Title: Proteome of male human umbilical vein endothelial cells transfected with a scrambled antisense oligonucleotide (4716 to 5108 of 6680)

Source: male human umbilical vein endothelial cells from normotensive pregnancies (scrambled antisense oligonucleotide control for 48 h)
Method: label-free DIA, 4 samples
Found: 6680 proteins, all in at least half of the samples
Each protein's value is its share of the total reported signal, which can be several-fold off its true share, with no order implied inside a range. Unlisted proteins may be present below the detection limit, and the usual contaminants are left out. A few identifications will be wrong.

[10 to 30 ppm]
1-acylglycerol-3-phosphate O-acyltransferase ABHD5 (ABHD5); Monoacylglycerol lipase ABHD6 (ABHD6); Acyl-CoA dehydrogenase family member 11 (ACAD11); Short-chain specific acyl-CoA dehydrogenase, mitochondrial (ACADS); Acyl-coenzyme A thioesterase 8 (ACOT8); Medium-chain acyl-CoA ligase ACSF2, mitochondrial (ACSF2); Actin, aortic smooth muscle (ACTA2); Disintegrin and metalloproteinase domain-containing protein 17 (ADAM17); A-kinase anchor protein 17A (AKAP17A); RAC-gamma serine/threonine-protein kinase (AKT3).
Methylmalonate-semialdehyde/malonate-semialdehyde dehydrogenase [acylating], mitochondrial (ALDH6A1); Archaemetzincin-2 (AMZ2); Angiopoietin-related protein 2 (ANGPTL2); tRNA endonuclease ANKZF1 (ANKZF1); Amyloid beta precursor protein binding family B member 1 (APBB1); Amyloid beta precursor protein binding family B member 2 (APBB2); DCC-interacting protein 13-beta (APPL2); Rho GTPase-activating protein 5 (ARHGAP5); Rho guanine nucleotide exchange factor 18 (ARHGEF18); Rho guanine nucleotide exchange factor 28 (ARHGEF28).
ADP-ribosylation factor-like protein 6-interacting protein 4 (ARL6IP4); Armadillo repeat-containing protein 10 (ARMC10); Arylsulfatase B (ARSB); Splicing regulator ARVCF (ARVCF); Ankyrin repeat and SOCS box protein 3 (ASB3); Probable phospholipid-transporting ATPase IIA (ATP9A); ATP synthase mitochondrial F1 complex assembly factor 2 (ATPAF2); All-trans retinoic acid-induced differentiation factor (ATRAID); Methylglutaconyl-CoA hydratase, mitochondrial (AUH); BAR/IMD domain-containing adapter protein 2 (BAIAP2).
Breast cancer anti-estrogen resistance protein 3 (BCAR3); Biogenesis of lysosome-related organelles complex 1 subunit 5 (BLOC1S5); Bone morphogenetic protein receptor type-2 (BMPR2); Biorientation of chromosomes in cell division protein 1-like 1 (BOD1L1); Membrane protein BRI3 (BRI3); ADP-ribosyl cyclase/cyclic ADP-ribose hydrolase 2 (BST1); Butyrophilin subfamily 3 member A3 (BTN3A3); Mitotic checkpoint serine/threonine-protein kinase BUB1 beta (BUB1B); Protein Njmu-R1 (C17orf75); Splicing factor C9orf78 (C9orf78).
Calcium-binding and coiled-coil domain-containing protein 1 (CALCOCO1); Caskin-2 (CASKIN2); Coiled-coil domain-containing protein 137 (CCDC137); Coiled-coil domain-containing protein 43 (CCDC43); Coiled-coil domain-containing protein 9 (CCDC9); Coiled-coil domain-containing protein 90B, mitochondrial (CCDC90B); Centromere protein K (CENPK); Centrosomal protein of 131 kDa (CEP131); Centrosomal protein of 192 kDa (CEP192); Chromatin assembly factor 1 subunit A (CHAF1A).
Small ribosomal subunit protein mS37 (CHCHD1); Mitochondrial intermembrane space import and assembly protein 40 (CHCHD4); Serine/threonine-protein kinase Chk1 (CHEK1); Rab proteins geranylgeranyltransferase component A 1 (CHM); Charged multivesicular body protein 2b (CHMP2B); Chromosome transmission fidelity protein 18 homolog (CHTF18); CLK4-associating serine/arginine rich protein (CLASRP); H(+)/Cl(-) exchange transporter 7 (CLCN7); Claudin-5 (CLDN5); C-type lectin domain family 11 member A (CLEC11A).
CAP-Gly domain-containing linker protein 2 (CLIP2); Dual specificity protein kinase CLK3 (CLK3); Polyribonucleotide 5'-hydroxyl-kinase Clp1 (CLP1); Clusterin (CLU); CCR4-NOT transcription complex subunit 3 (CNOT3); CCR4-NOT transcription complex subunit 4 (CNOT4); Cytochrome c oxidase assembly factor 3 homolog, mitochondrial (COA3); Collagen alpha-2(VI) chain (COL6A2); Collagen alpha-3(VI) chain (COL6A3); Carboxypeptidase Q (CPQ).
Cyclic AMP-responsive element-binding protein 1 (CREB1); Cytokine receptor-like factor 3 (CRLF3); Very large A-kinase anchor protein (CRYBG3); CTD nuclear envelope phosphatase 1 (CTDNEP1); Collagen triple helix repeat-containing protein 1 (CTHRC1); CBP80/20-dependent translation initiation factor (CTIF); NADH-cytochrome b5 reductase 2 (CYB5R2); Dephospho-CoA kinase domain-containing protein (DCAKD); Discoidin, CUB and LCCL domain-containing protein 2 (DCBLD2); mRNA-decapping enzyme 1B (DCP1B).
Triacylglycerol hydrolase DDHD2 (DDHD2); Probable ATP-dependent RNA helicase DDX59 (DDX59); Decreased expression in renal and prostate cancer protein (DERPC); Diacylglycerol kinase zeta (DGKZ); Deoxyguanosine kinase, mitochondrial (DGUOK); ATP-dependent RNA helicase DHX33 (DHX33); DnaJ homolog subfamily C member 5 (DNAJC5); Deoxyribonuclease-2-alpha (DNASE2); UDP-N-acetylglucosamine--dolichyl-phosphate N-acetylglucosaminephosphotransferase (DPAGT1); Zinc finger protein DPF3 (DPF3).
Dipeptidyl peptidase 8 (DPP8); EGF-like repeat and discoidin I-like domain-containing protein 3 (EDIL3); Egl nine homolog 1 (EGLN1); EH domain-binding protein 1 (EHBP1); ETS-related transcription factor Elf-1 (ELF1); Engulfment and cell motility protein 2 (ELMO2); Elongin-A (ELOA); ER membrane protein complex subunit 8 (EMC8); Epithelial-stromal interaction protein 1 (EPSTI1); Ethanolamine kinase 1 (ETNK1).
Fanconi anemia core complex-associated protein 100 (FAAP100); Serine protease FAM111A (FAM111A); Constitutive coactivator of peroxisome proliferator-activated receptor gamma (FAM120B); Protein FAM124B (FAM124B); Protein FAM177A1 (FAM177A1); Protein FAM43A (FAM43A); Protein FAM83D (FAM83D); Leucine repeat adapter protein 25 (FAM89B); Fanconi anemia group D2 protein (FANCD2); Phenylalanine--tRNA ligase, mitochondrial (FARS2).
Four and a half LIM domains protein 1 (FHL1); Fidgetin-like protein 1 (FIGNL1); FAD-dependent oxidoreductase domain-containing protein 1 (FOXRED1); FERM domain-containing protein 4A (FRMD4A); Fibronectin type III and SPRY domain-containing protein 1 (FSD1); Galactose-1-phosphate uridylyltransferase (GALT); Gigaxonin (GAN); Transcriptional repressor p66-beta (GATAD2B); 2-amino-3-ketobutyrate coenzyme A ligase, mitochondrial (GCAT); GRIP and coiled-coil domain-containing protein 1 (GCC1).
GRIP and coiled-coil domain-containing protein 2 (GCC2); Ganglioside-induced differentiation-associated protein 2 (GDAP2); Geranylgeranyl pyrophosphate synthase (GGPS1); GRB10-interacting GYF protein 1 (GIGYF1); DNA replication complex GINS protein PSF3 (GINS3); DNA replication complex GINS protein SLD5 (GINS4); ARF GTPase-activating protein GIT2 (GIT2); Alpha-galactosidase A (GLA); Glucocorticoid modulatory element-binding protein 1 (GMEB1); Guanine nucleotide-binding protein G(I)/G(S)/G(O) subunit gamma-10 (GNG10).
Guanine nucleotide-binding protein G(I)/G(S)/G(O) subunit gamma-11 (GNG11); Golgi reassembly-stacking protein 1 (GORASP1); Transcription initiation factor IIA subunit 1 (GTF2A1); General transcription factor IIH subunit 2 (GTF2H2); Beta-glucuronidase (GUSB); HAUS augmin-like complex subunit 4 (HAUS4); Histone deacetylase 3 (HDAC3); Guanosine-3',5'-bis(diphosphate) 3'-pyrophosphohydrolase MESH1 (HDDC3); Probable helicase with zinc finger domain (HELZ); Methyltransferase HEMK2 (HEMK2).
Hypoxia-inducible factor 1-alpha inhibitor (HIF1AN); Helicase-like transcription factor (HLTF); High mobility group protein 20A (HMG20A); Non-histone chromosomal protein HMG-17 (HMGN2); Iron-sulfur cluster co-chaperone protein HscB (HSCB); (3R)-3-hydroxyacyl-CoA dehydrogenase (HSD17B8); Immediate early response 3-interacting protein 1 (IER3IP1); Interferon gamma receptor 1 (IFNGR1); Interferon-related developmental regulator 1 (IFRD1); Interferon-related developmental regulator 2 (IFRD2).
Protein IMPACT (IMPACT); SOSS complex subunit C (INIP); Integrator complex subunit 7 (INTS7); Integrator complex subunit 9 (INTS9); Ras GTPase-activating-like protein IQGAP3 (IQGAP3); Interleukin-1 receptor-associated kinase 4 (IRAK4); Interferon regulatory factor 9 (IRF9); Iron-sulfur cluster assembly enzyme ISCU (ISCU); T-cell immunomodulatory protein (ITFG1); Integrin alpha-1 (ITGA1).
Protein ITPRID2 (ITPRID2); Katanin p60 ATPase-containing subunit A1 (KATNA1); Kelch repeat and BTB domain-containing protein 2 (KBTBD2); ER lumen protein-retaining receptor 3 (KDELR3); Lysine-specific demethylase 3B (KDM3B); Lysine-specific demethylase 5C (KDM5C); Kelch-like ECH-associated protein 1 (KEAP1); Protein KHNYN (KHNYN); Dyslexia-associated protein KIAA0319-like protein (KIAA0319L); Uncharacterized protein KIAA2013 (KIAA2013).
Kinase D-interacting substrate of 220 kDa (KIDINS220); Kinesin-like protein KIF13A (KIF13A); Kinesin-like protein KIF15 (KIF15); Kinesin-like protein KIF22 (KIF22); Kinesin-like protein KIF23 (KIF23); Kinesin-like protein KIF2C (KIF2C); Kinesin light chain 2 (KLC2); Krueppel-like factor 3 (KLF3); Lysine-rich nucleolar protein 1 (KNOP1); KICSTOR complex protein kaptin (KPTN).
LEM domain-containing protein 2 (LEMD2); Galectin-8 (LGALS8); LIX1-like protein (LIX1L); LIM and cysteine-rich domains protein 1 (LMCD1); Acyl-CoA:lysophosphatidylglycerol acyltransferase 1 (LPGAT1); Leucine-rich repeat-containing protein 14 (LRRC14); Complex III assembly factor LYRM7 (LYRM7); Leucine zipper transcription factor-like protein 1 (LZTFL1); Mannosyl-oligosaccharide 1,2-alpha-mannosidase IA (MAN1A1); MANSC domain-containing protein 1 (MANSC1).
Dual specificity mitogen-activated protein kinase kinase 4 (MAP2K4); Mitogen-activated protein kinase kinase kinase 7 (MAP3K7); Mitogen-activated protein kinase 12 (MAPK12); Target of rapamycin complex 2 subunit MAPKAP1 (MAPKAP1); MARVEL domain-containing protein 1 (MARVELD1); Methyl-CpG-binding domain protein 2 (MBD2); Muscleblind-like protein 2 (MBNL2); Methylcrotonoyl-CoA carboxylase subunit alpha, mitochondrial (MCCC1); Microspherule protein 1 (MCRS1); Enoyl-[acyl-carrier-protein] reductase, mitochondrial (MECR).
Mediator of RNA polymerase II transcription subunit 12 (MED12); Mediator of RNA polymerase II transcription subunit 25 (MED25); RNA N(6)-adenosine-methyltransferase METTL16 (METTL16); CDK-activating kinase assembly factor MAT1 (MNAT1); MORC family CW-type zinc finger protein 3 (MORC3); Mortality factor 4-like protein 2 (MORF4L2); Mitochondrial pyruvate carrier 2 (MPC2); M-phase phosphoprotein 8 (MPHOSPH8); Myelin protein zero-like protein 2 (MPZL2); Small ribosomal subunit protein uS3m (MRPS24).
Cytochrome b (MT-CYB); Methionine synthase reductase (MTRR); Unconventional myosin-X (MYO10); N-alpha-acetyltransferase 20 (NAA20); N-alpha-acetyltransferase 40 (NAA40); Nucleus accumbens-associated protein 1 (NACC1); NAD kinase 2, mitochondrial (NADK2); N-acetylglucosamine-1-phosphodiester alpha-N-acetylglucosaminidase (NAGPA); N-acylneuraminate-9-phosphatase (NANP); Nucleosome assembly protein 1-like 5 (NAP1L5).
Neuron navigator 3 (NAV3); NCK-interacting protein with SH3 domain (NCKIPSD); NADH dehydrogenase [ubiquinone] 1 alpha subcomplex subunit 1 (NDUFA1); NADH dehydrogenase [ubiquinone] 1 alpha subcomplex subunit 3 (NDUFA3); NADH dehydrogenase [ubiquinone] 1 beta subcomplex subunit 1 (NDUFB1); NADH dehydrogenase [ubiquinone] 1 beta subcomplex subunit 3 (NDUFB3); Nuclear factor 1 A-type (NFIA); Neuroguidin (NGDN); NF-kappa-B inhibitor-interacting Ras-like protein 2 (NKIRAS2); Ribosome biogenesis protein NOP53 (NOP53).
Atrial natriuretic peptide receptor 2 (NPR2); GATOR1 complex protein NPRL3 (NPRL3); Nuclear receptor 2C2-associated protein (NR2C2AP); Histone-lysine N-methyltransferase NSD2 (NSD2); Cytosolic 5'-nucleotidase 3A (NT5C3A); 5'-nucleotidase domain-containing protein 3 (NT5DC3); FMR1-interacting protein NUFIP1 (NUFIP1); Numb-like protein (NUMBL); Origin recognition complex subunit 3 (ORC3); Origin recognition complex subunit 4 (ORC4).
Oxysterol-binding protein-related protein 10 (OSBPL10); Oxysterol-binding protein-related protein 2 (OSBPL2); tRNA N6-adenosine threonylcarbamoyltransferase, mitochondrial (OSGEPL1); OTU domain-containing protein 4 (OTUD4); OTU domain-containing protein 5 (OTUD5); Paladin (PALD1); Pantothenate kinase 2, mitochondrial (PANK2); Pannexin-1 (PANX1); Poly [ADP-ribose] polymerase 2 (PARP2); PAX3- and PAX7-binding protein 1 (PAXBP1).
Pre-B-cell leukemia transcription factor-interacting protein 1 (PBXIP1); Pericentrin (PCNT); Programmed cell death 1 ligand 2 (PDCD1LG2); Chronophin (PDXP); Peroxisomal membrane protein 11B (PEX11B); Polyhomeotic-like protein 2 (PHC2); Sesquipedalian-2 (PHETA2); Lysine-specific demethylase PHF2 (PHF2); Phosphorylase b kinase gamma catalytic chain, liver/testis isoform (PHKG2); Pleckstrin homology-like domain family B member 2 (PHLDB2).
Type 1 phosphatidylinositol 4,5-bisphosphate 4-phosphatase (PIP4P1); Phosphatidylserine decarboxylase proenzyme, mitochondrial (PISD); cAMP-dependent protein kinase inhibitor gamma (PKIG); Xaa-Arg dipeptidase (PM20D2); DNA polymerase delta subunit 3 (POLD3); DNA-directed RNA polymerase II subunit GRINL1A, isoforms 4/5 (POLR2M); Serine/threonine-protein phosphatase 2A catalytic subunit alpha isoform (PPP2CA); Serine/threonine-protein phosphatase 6 regulatory subunit 1 (PPP6R1); DNA primase large subunit (PRIM2); 5'-AMP-activated protein kinase subunit beta-2 (PRKAB2).
Protein kinase C delta type (PRKCD); Pre-mRNA-splicing factor 18 (PRPF18); Prostaglandin reductase 2 (PTGR2); Tyrosine-protein phosphatase non-receptor type 2 (PTPN2); tRNA pseudouridine synthase Pus10 (PUS10); Ras-related protein Rab-38 (RAB38); Ral GTPase-activating protein subunit beta (RALGAPB); Ran-binding protein 10 (RANBP10); Ras-related protein Rap-2a (RAP2A); Ras association domain-containing protein 2 (RASSF2).
RNA-binding protein 33 (RBM33); RNA binding motif protein, X-linked-like-1 (RBMXL1); Retinol-binding protein 1 (RBP1); Retinol dehydrogenase 10 (RDH10); Ras and Rab interactor 2 (RIN2); RAD50-interacting protein 1 (RINT1); GTP-binding protein Rit1 (RIT1); Regulator of MON1-CCZ1 complex (RMC1); E3 ubiquitin-protein ligase RNF220 (RNF220); Regulation of nuclear pre-mRNA domain-containing protein 2 (RPRD2).
Ribosomal protein S6 kinase alpha-1 (RPS6KA1); Serine/Arginine-related protein 53 (RSRC1); Sorting and assembly machinery component 50 homolog (SAMM50); SR-related and CTD-associated factor 4 (SCAF4); Selenide, water dikinase 2 (SEPHS2); Plasma protease C1 inhibitor (SERPING1); Histone-lysine N-methyltransferase SETDB1 (SETDB1); Sharpin (SHARPIN); SH3KBP1-binding protein 1 (SHKBP1); Solute carrier family 12 member 9 (SLC12A9).
Solute carrier family 25 member 32 (SLC25A32); High affinity copper uptake protein 1 (SLC31A1); Acetyl-coenzyme A transporter 1 (SLC33A1); Mothers against decapentaplegic homolog 2 (SMAD2); Stromal membrane-associated protein 2 (SMAP2); SWI/SNF-related matrix-associated actin-dependent regulator of chromatin subfamily D member 1 (SMARCD1); Structural maintenance of chromosomes protein 5 (SMC5); Nonsense-mediated mRNA decay factor SMG8 (SMG8); N-lysine methyltransferase SMYD2 (SMYD2); Sorting nexin-29 (SNX29).
Transcription factor SOX-18 (SOX18); Mitochondrial inner membrane m-AAA protease component paraplegin (SPG7); Type 2 lactosamine alpha-2,3-sialyltransferase (ST3GAL6); Alpha-N-acetyl-neuraminyl-2,3-beta-galactosyl-1,3-N-acetyl-galactosaminide alpha-2,6-sialyltransferase (ST6GALNAC4); StAR-related lipid transfer protein 7, mitochondrial (STARD7); STING ER exit protein (STEEP1); Serine/threonine-protein kinase 11-interacting protein (STK11IP); Syntaxin-6 (STX6); Extracellular sulfatase Sulf-2 (SULF2); SUN domain-containing protein 1 (SUN1).
Synemin (SYNM); TGF-beta-activated kinase 1 and MAP3K7-binding protein 2 (TAB2); Transcription initiation factor TFIID subunit 8 (TAF8); Serine/threonine-protein kinase TAO2 (TAOK2); tRNA (guanosine(18)-2'-O)-methyltransferase TARBP1 (TARBP1); TBC1 domain family member 17 (TBC1D17); TBC1 domain family member 22A (TBC1D22A); Transcription elongation factor A protein-like 3 (TCEAL3); Transcription elongation factor A protein-like 4 (TCEAL4); Transcription elongation factor, mitochondrial (TEFM).
Tissue factor pathway inhibitor (TFPI); TGF-beta receptor type-2 (TGFBR2); Protein THEMIS2 (THEMIS2); Complex I assembly factor TIMMDC1, mitochondrial (TIMMDC1); Serine/threonine-protein kinase tousled-like 2 (TLK2); Toll-like receptor 3 (TLR3); Transmembrane 9 superfamily member 1 (TM9SF1); Transmembrane protein 106B (TMEM106B); Transmembrane protein 201 (TMEM201); Transmembrane protein 209 (TMEM209).
Transmembrane protein 263 (TMEM263); Novel acetylcholine receptor chaperone (TMEM35A); Transmembrane protein 59 (TMEM59); Transmembrane protein 87B (TMEM87B); Thiol S-methyltransferase TMT1A (TMT1A); Mitochondrial import receptor subunit TOM5 homolog (TOMM5); Torsin-4A (TOR4A); Tumor protein p63-regulated gene 1-like protein (TPRG1L); Translocating chain-associated membrane protein 2 (TRAM2); Pseudouridylate synthase TRUB1 (TRUB1).
Tetraspanin-13 (TSPAN13); Tetraspanin-9 (TSPAN9); TELO2-interacting protein 1 homolog (TTI1); TELO2-interacting protein 2 (TTI2); Ubiquitin conjugation factor E4 B (UBE4B); Upstream-binding protein 1 (UBP1); Putative E3 ubiquitin-protein ligase UBR7 (UBR7); UBX domain-containing protein 6 (UBXN6); Serine/threonine-protein kinase ULK3 (ULK3); Up-regulator of cell proliferation (URGCP).
Unconventional prefoldin RPB5 interactor 1 (URI1); Protein UXT (UXT); Spermatogenesis-defective protein 39 homolog (VIPAS39); Vitamin K epoxide reductase complex subunit 1-like protein 1 (VKORC1L1); von Willebrand factor A domain-containing protein 5A (VWA5A); WW domain-binding protein 4 (WBP4); WD repeat-containing protein 37 (WDR37); WD repeat-containing protein 91 (WDR91); Telomerase Cajal body protein 1 (WRAP53); E3 ubiquitin-protein ligase XIAP (XIAP).
DNA repair protein complementing XP-C cells (XPC); Exportin-6 (XPO6); YEATS domain-containing protein 4 (YEATS4); ATP-dependent zinc metalloprotease YME1L1 (YME1L1); Protein archease (ZBTB8OS); Zinc finger CCCH domain-containing protein 13 (ZC3H13); Zinc finger CCCH domain-containing protein 18 (ZC3H18); E3 ubiquitin-protein ligase ZFP91 (ZFP91); Zinc finger FYVE domain-containing protein 26 (ZFYVE26); Zinc finger MIZ domain-containing protein 1 (ZMIZ1).
Zinc finger MYM-type protein 4 (ZMYM4); Zinc finger protein 512B (ZNF512B); Zinc finger protein 592 (ZNF592); Zinc finger HIT domain-containing protein 2 (ZNHIT2).

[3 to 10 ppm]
Armadillo repeat-containing X-linked protein 2 (ARMCX2); FYVE, RhoGEF and PH domain-containing protein 4 (FGD4); Nuclear receptor corepressor 2 (NCOR2); Peroxisomal ATPase PEX6 (PEX6); RalA-binding protein 1 (RALBP1); Shootin-1 (SHTN1); Choline transporter-like protein 2 (SLC44A2); STAM-binding protein (STAMBP); Ubiquitin carboxyl-terminal hydrolase 28 (USP28).